## Cupriavidus necator Alcohol dehydrogenase (adh)

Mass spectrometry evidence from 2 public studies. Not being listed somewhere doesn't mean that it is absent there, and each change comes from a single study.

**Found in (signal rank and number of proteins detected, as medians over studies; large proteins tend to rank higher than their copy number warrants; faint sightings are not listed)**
• cultured cells | rank 780 of 3100 (2 studies, 240 to 1300)

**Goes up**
• dilution rate 0.25 per h vs 0.05 per h, both fructose-limited — Cupriavidus necator H16 cells from substrate-limited chemostats — 5.1-fold (n=4)
• dilution rate 0.25 per h vs 0.05 per h, both formate-limited — Cupriavidus necator H16 cells from substrate-limited chemostats — 6.9-fold (n=4)

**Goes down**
• 5% CO2 vs 0.05% CO2 — Cupriavidus necator H16 strain 2071 autotrophic cultures — 3-fold (n=3)